Title: gst-6 (Probable glutathione S-transferase 6) in Caenorhabditis elegans

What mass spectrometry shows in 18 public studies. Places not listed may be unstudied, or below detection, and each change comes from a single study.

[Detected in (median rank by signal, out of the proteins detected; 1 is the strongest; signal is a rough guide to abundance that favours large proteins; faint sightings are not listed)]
  L4 larva	no. 1100 of 6000 (1 study)
  young adult	no. 1000 of 4900 (1 study)
  larva	no. 930 of 3300 (1 study)
  whole body	no. 1300 of 5100 (5 studies, 810 to 2100)
  dauer larva	no. 1200 of 3100 (1 study)
  intestine	no. 1300 of 2100 (1 study)
  whole organism	no. 1900 of 4100 (6 studies, 1100 to 3000)
  whole animal	no. 2000 of 4300 (3 studies, 1500 to 2700)
  gonad	no. 1600 of 2500 (1 study)

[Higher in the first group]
  adult day 12 vs adult day 2, both control RNAi, in whole adult Caenorhabditis elegans worms fed E. coli HT115: 1.7x (n=5)

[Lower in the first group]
  day 6 vs day 0, wild type, in insoluble protein aggregates from Caenorhabditis elegans: 1.6x (n=3)
  day 5 vs day 1 of adulthood, wild type, in whole adult C. elegans worms: 1.6x (n=4)
  tif-1A RNAi vs control RNAi at adult day 12, in whole adult Caenorhabditis elegans worms fed E. coli HT115: 1.5x (n=5)

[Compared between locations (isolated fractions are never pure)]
  gonad vs intestine, tissue pooled from five worms, in Caenorhabditis elegans: 5.3x lower (n=4)
  gonad vs intestine, in Caenorhabditis elegans: 8.7x lower (n=3)